Title: Fecal metabolite changes in cats after 21 days of oral clindamycin with a placebo

Healthy adult research cats on a single dry diet received 150 mg clindamycin by mouth once daily for 21 days, together with a placebo capsule. Clindamycin is a lincosamide antibiotic that inhibits bacterial protein synthesis and strongly suppresses anaerobic gut bacteria. Three-day pooled feces from the end of treatment were compared with pooled feces from the same cats at baseline, using untargeted GC-TOF mass spectrometry.

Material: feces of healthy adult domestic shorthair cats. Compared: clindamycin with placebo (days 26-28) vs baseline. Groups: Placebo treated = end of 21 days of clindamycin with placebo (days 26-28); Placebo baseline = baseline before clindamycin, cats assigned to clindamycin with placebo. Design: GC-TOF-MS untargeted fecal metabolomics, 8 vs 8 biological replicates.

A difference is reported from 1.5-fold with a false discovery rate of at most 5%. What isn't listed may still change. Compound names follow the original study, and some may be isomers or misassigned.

Of 247 compounds tested, 62 were higher and 60 lower in “Placebo treated” than in “Placebo baseline”.

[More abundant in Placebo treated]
1-Kestose: 190x, 8/8 agree; Raffinose: 120x, 7/8 agree; Gluconic acid: 44x, 8/8 agree; 4-Aminobutyric acid: 43x, 8/8 agree; Sucrose: 32x, 8/8 agree; Galactinol: 32x, 8/8 agree; Isomaltose: 26x, 8/8 agree; Melezitose: 26x, 8/8 agree; 2-Pyrrolidinone: 15x, 8/8 agree; Palatinitol: 14x, 8/8 agree; Allantoic acid: 13x, 8/8 agree.
Maltotriose: 11x, 8/8 agree; Sophorose: 9.3x, 7/8 agree; Mannosylglycerate: 9x, 8/8 agree; 1,3-Propanediol: 8.3x, 8/8 agree; Maltotriitol: 8.3x, 7/8 agree; 2-Hydroxyhexanoic acid: 7.6x, 8/8 agree; Pinitol: 5.3x, 8/8 agree; Maltitol: 4.9x, 8/8 agree; Inosine: 4.7x, 8/8 agree; Ribonic acid: 4.1x, 8/8 agree; Levoglucosan: 3.9x, 8/8 agree.
Galactonic acid: 3.8x, 7/8 agree; 2-Hydroxyglutaric acid: 3.7x, 8/8 agree; Hexitol: 3.7x, 8/8 agree; Glycerol 3-galactoside: 3.6x, 7/8 agree; UDP-glucuronic acid: 3.4x, 8/8 agree; 2-Hydroxybutyric acid: 3.4x, 8/8 agree; Gentiobiose: 3.3x, 8/8 agree; myo-Inositol: 3.3x, 8/8 agree; 1,5-Anhydroglucitol: 3.1x, 8/8 agree; Conduritol B epoxide: 3.1x, 7/8 agree; Histidine: 3.1x, 7/8 agree.
Sorbitol: 3x, 7/8 agree; 2,8-Dihydroxyquinoline: 3x, 7/8 agree; Lactic acid: 2.8x, 8/8 agree; Cystine: 2.8x, 8/8 agree; Erythrose: 2.8x, 8/8 agree; Xylitol: 2.8x, 8/8 agree; O-Acetylserine: 2.7x, 8/8 agree; Cysteine: 2.7x, 8/8 agree; Ketohexose: 2.6x, 8/8 agree; Ala-Ala: 2.6x, 8/8 agree; trans-4-Hydroxyproline: 2.5x, 8/8 agree.
Pentitol: 2.4x, 8/8 agree; Ornithine: 2.4x, 7/8 agree; Galactose: 2.3x, 6/8 agree; N-Methylalanine: 2.3x, 8/8 agree; Threonic acid: 2.3x, 8/8 agree; Tagatose: 2.2x, 7/8 agree; Glucose 1-phosphate: 2.2x, 8/8 agree; Tyrosine: 2x, 8/8 agree; Lactamide: 2x, 8/8 agree; Chimyl alcohol: 2x, 8/8 agree; Pyroglutamic acid: 1.9x, 8/8 agree.
Batyl alcohol: 1.9x, 8/8 agree; Gondoic acid: 1.8x, 8/8 agree; 2,5-Dihydroxypyrazine: 1.8x, 8/8 agree; Leucine: 1.7x, 8/8 agree; Valine: 1.7x, 8/8 agree; Phenylalanine: 1.6x, 7/8 agree; Nonadecanoic acid: 1.5x, 8/8 agree.

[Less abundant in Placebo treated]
3-(3-Hydroxyphenyl)propionic acid: 95x, 8/8 agree; 3-Hydroxyphenylacetic acid: 42x, 8/8 agree; Lyxose: 33x, 8/8 agree; Phenylacetic acid: 27x, 8/8 agree; Xylose: 24x, 8/8 agree; Norleucine: 22x, 8/8 agree; Glutamic acid: 18x, 8/8 agree; 4-Hydroxyphenylacetic acid: 16x, 8/8 agree; Cytosine: 15x, 8/8 agree; 3-(4-Hydroxyphenyl)propionic acid: 14x, 8/8 agree; Indole-3-acetic acid: 13x, 8/8 agree; Piperidone: 12x, 8/8 agree; Indole-3-lactic acid: 9.7x, 8/8 agree.
Putrescine: 6.7x, 8/8 agree; Glutaric acid: 6.3x, 8/8 agree; 2,4-Diaminobutyric acid: 6.3x, 8/8 agree; 4-Hydroxybenzoic acid: 6x, 8/8 agree; Tyrosol: 6x, 8/8 agree; Adenine: 5.6x, 8/8 agree; Inositol 4-phosphate: 4.2x, 8/8 agree; 3-Hydroxy-3-methylglutaric acid: 4.2x, 8/8 agree; Threitol: 4.1x, 8/8 agree; 2-Deoxyerythritol: 4x, 8/8 agree; Orotic acid: 4x, 8/8 agree; N-Acetylaspartic acid: 4x, 8/8 agree; Pantothenic acid: 3.8x, 8/8 agree.
3-Hydroxypalmitic acid: 3.4x, 8/8 agree; 2-Methylglyceric acid: 3.4x, 8/8 agree; Thymidine: 3.3x, 8/8 agree; Malic acid: 3.3x, 8/8 agree; Xanthine: 3.3x, 8/8 agree; Nicotinic acid: 3.3x, 8/8 agree; Succinic acid: 3.2x, 8/8 agree; Sinapic acid: 3.1x, 8/8 agree; Adipic acid: 3x, 8/8 agree; Vanillic acid: 2.8x, 8/8 agree; 2-Oxoglutaric acid: 2.8x, 8/8 agree; Phosphoethanolamine: 2.8x, 8/8 agree; Homovanillic acid: 2.7x, 8/8 agree.
Pseudouridine: 2.7x, 8/8 agree; 6-Deoxyglucose: 2.7x, 8/8 agree; Ribose: 2.6x, 8/8 agree; 3,4-Dihydroxyhydrocinnamic acid: 2.6x, 8/8 agree; 6-Hydroxynicotinic acid: 2.6x, 8/8 agree; Ferulic acid: 2.6x, 8/8 agree; Ethanolamine: 2.6x, 8/8 agree; Xylulose: 2.5x, 7/8 agree; Deoxyguanosine: 2.4x, 8/8 agree; Malonic acid: 2.4x, 8/8 agree; Phenylethylamine: 2.3x, 8/8 agree; N-Acetylgalactosamine: 2.2x, 8/8 agree; Uracil: 2.1x, 8/8 agree.
N-Acetylornithine: 2x, 7/8 agree; Methionine sulfoxide: 2x, 8/8 agree; 1-Hexadecanol: 1.9x, 7/8 agree; MG 14:0: 1.8x, 8/8 agree; 2,3-Dihydroxybutanoic acid: 1.8x, 8/8 agree; Octadecanol: 1.8x, 7/8 agree; Myristic acid: 1.7x, 8/8 agree; 2-Deoxytetronic acid: 1.6x, 8/8 agree.

Undigested dietary oligosaccharides rise the most, including 1-kestose, raffinose, sucrose and melezitose, which is consistent with the loss of the bacteria that normally ferment them. Bacterial metabolites of aromatic amino acids and polyphenols fall sharply, among them 3-(3-hydroxyphenyl)propionic acid, phenylacetic acid and indole-3-acetic acid, and putrescine also declines. All cats developed gastrointestinal signs during treatment, and reduced food intake may contribute to some of these changes.